# TAP binding protein like (TAPBPL) in Gallus gallus

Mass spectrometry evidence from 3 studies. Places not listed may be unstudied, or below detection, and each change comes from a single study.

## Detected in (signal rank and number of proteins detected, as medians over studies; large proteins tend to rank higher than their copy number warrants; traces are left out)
liver: rank 2800 of 5300 (1 study)
bursa of Fabricius (Gallus gallus with Reticuloendotheliosis virus): rank 3100 of 5600 (1 study)

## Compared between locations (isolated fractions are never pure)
migrasomes (collagen) vs cell body, in Gallus gallus embryo cells: 3.1× higher (n=3)